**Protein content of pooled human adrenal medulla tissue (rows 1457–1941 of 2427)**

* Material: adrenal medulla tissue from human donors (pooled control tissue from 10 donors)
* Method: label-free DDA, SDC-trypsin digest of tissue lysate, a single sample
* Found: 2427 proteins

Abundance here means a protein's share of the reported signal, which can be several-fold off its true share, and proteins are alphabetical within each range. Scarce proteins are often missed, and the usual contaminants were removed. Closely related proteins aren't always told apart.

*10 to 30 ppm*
* ABCD3
* ACOT7
* ACOX1
* ACSL4
* ACY1
* ADAR
* ADSL
* ADSS2
* AGK
* AGO2/AGO1/AGO3/…
* AGPS
* AHCYL1
* AIP
* ANG
* ANO6
* AP2S1
* AP3B1
* AP3M1
* APEH
* ARL8B
* ARMT1
* ARPC2
* ASPN
* ATAD3A
* ATE1
* ATP5MC1/ATP5MC2/ATP5MC3
* ATP6V1C1
* AZGP1
* B4GAT1
* BLVRA
* BPNT1
* BPNT2
* BTF3
* BZW1
* C1S
* C8orf82
* CAD
* CALU
* CASK
* CCAR2
* CCDC22
* CD163
* CENPV
* CFD
* CHCHD2/CHCHD2P9
* CHCHD6
* CHD4/CHD3
* CHP1
* CIAPIN1
* CLASP1
* CLINT1
* CMBL
* CNTN1
* COMMD2
* COMMD8
* COPS2
* COPS3
* COPS7A
* COPS8
* COX15
* COX6C
* CPM
* CPQ
* CPSF3
* CRYAB
* CSTF3
* CTBP1
* CTNNA2
* CTNNAL1
* CTSC
* CTTN
* CUL4A
* CYP27A1
* DAB2
* DAG1
* DARS2
* DCPS
* DCTN4
* DGLUCY
* DHRS1
* DIAPH1
* DLG1
* DNAJB1
* DNM3
* DPY30
* DYNC1I1
* ECHDC1
* EFEMP1
* EIF1B
* EIF2S2
* EIF3F
* EIF3I
* EIF3K
* EIF4B
* EIF4G2
* EPS15L1
* ERGIC1
* ERLIN2
* EWSR1
* EXOC8
* FABP4
* FABP5
* FAM98B
* FHIT
* FHL1
* FKBP3
* FKBP5
* FLII
* FUCA1
* FXR1
* GALE
* GALK1
* GALK2
* GBF1
* GFPT1
* GIT2/GIT1
* GLRX5
* GMFG
* GMPS
* GOLT1B
* GPNMB
* GPR89B/GPR89A
* GRB2
* GRSF1
* GSTA4
* GUK1
* GYG1
* GYS1
* HAGH
* HARS1
* HCLS1
* HDAC1/HDAC2
* HDGFL3
* HLA-A
* HTRA1
* IDH3G
* IGKV1D-39/IGKV1D-12/IGKV1-39/…
* INPP1
* IPO9
* ISOC1
* KHSRP
* KIF21A
* KIF5C/KIF5A
* KPNA6/KPNA5
* LACTB2
* LAMC3
* LAMTOR1
* LBP
* LDHD
* LRG1
* LYPLA2
* LYPLAL1
* MANF
* MARS2
* MAT2B
* MATN2
* MCTS1
* MIA3
* MMRN2
* MOGS
* MPI
* MRPL19
* MSRA
* MT-ND4
* MT-ND5
* MTDH
* MTHFD1
* MTREX
* MX1
* MXRA7
* MYADM
* MYDGF
* MYO18A
* MYO1D
* MYOF
* NANS
* NARS2
* NAXE
* NCDN
* NDUFB5
* NDUFB9
* NDUFC2
* NDUFS4
* NDUFS6
* NEDD8
* NENF
* NHERF1
* NIT2
* NME1
* NME3
* NONO
* NOP58
* NPLOC4
* NQO1
* NRP1
* NSUN2
* NUDT19
* NUP133
* NUP155
* NUP160
* OLFML1
* OSBP
* OSBPL8
* OXSR1
* PCYT1A/PCYT1B
* PDCD5
* PDK2
* PDLIM2
* PDLIM5
* PDP1
* PFAS
* PGRMC2
* PITPNA
* PITPNB
* PLSCR1
* PMPCB
* POLR2C
* PPBP
* PPM1A
* PPP1CA/PPP1CC
* PRAF2
* PRKACB
* PRMT1
* PRMT5
* PRPF19
* PRPSAP2
* PSMA1
* PSMB6
* PSMD6
* PXN
* PYGM
* PYURF
* RAB3A
* RANBP1
* RBBP4
* RBBP9
* RDH14
* RHOT2
* RPL13
* RPL13A
* RPL15
* RPL18A
* RPL21
* RPL30
* RRM2B
* RUFY1
* RUVBL2
* S100A4
* SAE1
* SART3
* SCAMP1
* SCP2
* SEC23B
* SEC61A1
* SEC61G
* SEC63
* SERBP1
* SIAE
* SLC25A20
* SLC25A24
* SLC2A1
* SLC2A3/SLC2A14
* SLIRP
* SNTB1
* SNW1
* SORBS3
* SPARC
* SPG7
* SRPRB
* STX18
* STXBP3
* SUGT1
* SUPT16H
* SURF1
* SYN1
* SYNE2
* SYNM
* SYNPO
* SYNPO2
* SYT2
* TACO1
* TANGO2
* TBC1D5
* TBCE
* TBL2
* TFG
* TGFB1I1
* THY1
* TIMM50
* TIMP1
* TIMP3
* TMED4
* TMED9
* TNS2
* TOM1L2
* TPD52
* TPPP
* TRA2B
* TRMT112
* TWF1
* TXNDC12
* TYMP
* U2AF1/U2AF1L4
* U2AF2
* UACA
* UBA2
* UBA3
* UBE4A
* UBQLN1/UBQLN4
* UBQLN2
* UFM1
* UQCC1
* UQCC2
* USP14
* VAPB
* VASP
* VTA1
* WARS2
* XPNPEP1
* YARS2
* YBX1
* ZNF207

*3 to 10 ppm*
* ACP2
* ADAM10
* ALG2
* ANKFY1
* API5
* APOC1
* APOC2
* ARFGAP2
* ARL3
* ARMCX2
* ARMCX3
* ARPC5
* BCAP31
* BPHL
* BTD
* CA3
* CAB39
* CADM1
* CAVIN1
* CBX3
* CDH2
* CNN2
* COG3
* COPS6
* COX5B
* CRYL1
* CST3
* CTSZ
* DCAKD
* DERA
* DHRS7B
* DNAJB4
* DRG1
* ECE1
* EFHD2/EFHD1
* EIF2B5
* ELAC2
* FUS
* GIMAP4
* GNAI3
* GOSR2
* HDHD5
* HMBS
* HMGA1
* HOOK3
* HPR
* HS1BP3
* HSPA4L
* IFIT5
* ITGA3
* KANK2
* KARS1
* LASP1
* LDAH
* LGALSL
* LGMN
* LMF2
* LSM3
* LSM5
* MACF1
* MACROD1
* MACROH2A2
* MAP1A
* MAP2K1/MAP2K2
* MCU
* MIX23
* MLEC
* MMS19
* MNDA
* MRPL12
* MRPL2
* MRPL28
* MRPL44
* MRPS27
* MSH6
* MTX1
* MYG1
* NAE1
* NAP1L1
* NCBP1
* NDUFA12
* NDUFB3
* NISCH
* NT5C
* NUDC
* NUDCD3
* OXCT1
* PACSIN3
* PDS5B
* PEF1
* PFDN2
* PFDN5
* PI4K2A
* PI4KA
* PIGT
* PKLR
* PNPLA6
* POFUT1
* PPOX
* PPP2R5E
* PRPS1
* PRPSAP1
* PSMB7
* PSMD10
* PTGIS
* PTPN1
* PTPRA
* RAB27A
* RAB2B
* RAB39A
* RAB6A/RAB6B
* RAD23A
* RAP2B
* RBM14
* RER1
* RFTN1
* RHEB
* RPA1
* RPL19
* RPL36
* RSL1D1
* RUSF1
* S100A13
* SCFD2
* SELENOO
* SERPINA6
* SERPINI1
* SF3B5
* SH3GL1
* SKIC8
* SLC25A10
* SMC1A
* SNRPN/SNRPB
* SNX9
* SRP9
* SSR4
* SSRP1
* STRAP
* STT3B
* STX7
* SYT1
* TAMM41
* TBCD
* TMED5
* TMSB10
* TMX3
* TOMM34
* TOMM6
* TP53BP1
* TPP2
* TTC7B
* UBXN1
* UBXN6
* UFD1
* UNC45A
* VCAM1
* VPS11
* VPS13A
* VPS26B
* VSNL1
* WASHC2C/WASHC2A
* WASHC5
* XPNPEP3